== Zinc finger protein 518B (Znf518b) in Mus musculus ==

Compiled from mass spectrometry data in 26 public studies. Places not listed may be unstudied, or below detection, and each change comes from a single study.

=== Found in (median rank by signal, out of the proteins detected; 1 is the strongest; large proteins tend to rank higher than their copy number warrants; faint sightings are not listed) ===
  pluripotent stem cells — #2100 of 7000 (1 study)
  embryonic stem cells — #2700 of 5600 (10 studies, middle half 2600 to 4000)
  cortical neurons — #5500 of 8600 (1 study)

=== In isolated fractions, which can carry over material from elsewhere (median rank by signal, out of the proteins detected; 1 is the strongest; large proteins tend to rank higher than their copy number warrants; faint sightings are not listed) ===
  pluripotent stem cells, chromatin — #550 of 5600 (1 study)
  embryonic stem cells, chromatin — #1100 of 4200 (3 studies, 820 to 1200)
  embryonic stem cells, nucleus — #2000 of 6700 (1 study)

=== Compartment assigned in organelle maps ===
  chromatin — E14TG2a cells

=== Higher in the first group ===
  24 h of epiblast-like cell induction vs untreated — mouse embryonic stem cells (E14TG2a) differentiated towards epiblast-like cells — 2.7× (n=4)
  2iL to serum/LIF for 1 day vs 2iL — mouse E14Tg2a embryonic stem cells — quantified only in SL day 1 (n=3)
  2iL to serum/LIF for 3 days vs 2iL — mouse E14Tg2a embryonic stem cells — quantified only in SL day 3 (n=3)
  2iL to serum/LIF for 7 days vs 2iL — mouse E14Tg2a embryonic stem cells — quantified only in SL day 7 (n=3)

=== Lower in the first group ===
  wild-type C. rodentium-attached cells (6 dpi) vs uninfected — EpCAM+ colonic epithelial cells sorted from distal colon of C57BL/6 mice — 1.9× (n=3)
  CRM12 C. rodentium-attached cells (6 dpi) vs uninfected — EpCAM+ colonic epithelial cells sorted from distal colon of C57BL/6 mice — 1.9× (n=3)
  2i + LIF medium vs serum + LIF medium — chromatin purified by SPACE from 46C mouse embryonic stem cells — 1.7× (n=2)

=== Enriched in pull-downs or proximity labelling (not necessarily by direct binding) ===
  CBX1 reader-BASU pull-down vs nuclear BASU alone — streptavidin pull-downs of nuclear lysates from mouse embryonic stem cells expressing BASU-tagged constructs — 11× (n=4)
  CBX7 reader-BASU pull-down vs nuclear BASU alone — streptavidin pull-downs of nuclear lysates from mouse embryonic stem cells expressing BASU-tagged constructs — 11× (n=4)
  CBX7-TAF3 dual reader-BASU pull-down vs nuclear BASU alone — streptavidin pull-downs of nuclear lysates from mouse embryonic stem cells expressing BASU-tagged constructs — 4.3× (n=4)
  TAF3 reader-BASU pull-down vs nuclear BASU alone — streptavidin pull-downs of nuclear lysates from mouse embryonic stem cells expressing BASU-tagged constructs — 4.3× (n=4)
  MBD1 MBD reader-BASU pull-down vs nuclear BASU alone — streptavidin pull-downs of nuclear lysates from mouse embryonic stem cells expressing BASU-tagged constructs — 7.1× (n=4)
  flow-sorted mitotic chromosomes vs mitotic lysate pellet — mitotic lysate pellet of metaphase-arrested mouse E14Tg2a embryonic stem cells — 4.5× (n=3)
  H3K9me3-targeted ProtA-Turbo vs IgG-targeted control, in Suv39h wild-type cells — streptavidin pull-downs after antibody-targeted ProtA-Turbo biotinylation in mouse embryonic stem cells — 2.8× (n=2)
  H3K9me3-targeted ProtA-Turbo vs IgG-targeted control, in Suv39h1/2 double knockout cells — streptavidin pull-downs after antibody-targeted ProtA-Turbo biotinylation in mouse embryonic stem cells — 2.5× (n=3)
  Flag-SUZ12-L pull-down vs untagged Suz12 knockout — anti-FLAG pull-downs from nuclear extracts of mouse embryonic stem cells — 18× (n=3)
  Flag-SUZ12-S pull-down vs untagged Suz12 knockout — anti-FLAG pull-downs from nuclear extracts of mouse embryonic stem cells — 20× (n=3)
  POLE3-TurboID pull-down vs control — streptavidin pull-downs of biotinylated proteins from S-phase synchronized mouse NIH3T3 cells — quantified only in POLE3 (n=2)

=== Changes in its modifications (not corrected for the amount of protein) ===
  S118 phosphorylation (UID13980): 1 Gy X-rays vs unirradiated, 5 min after irradiation — mouse IB10 embryonic stem cells — 1.7× lower (n=6)
  S259 and/or S262 phosphorylation (B2RRE4): etoposide (0.5 µM, 4 h) vs untreated — mouse embryonic stem cells grown in SILAC medium — 7.7× lower (n=2)
  S837 phosphorylation (B2RRE4): etoposide (0.5 µM, 4 h) vs untreated — mouse embryonic stem cells grown in SILAC medium — 1.6× higher (n=2)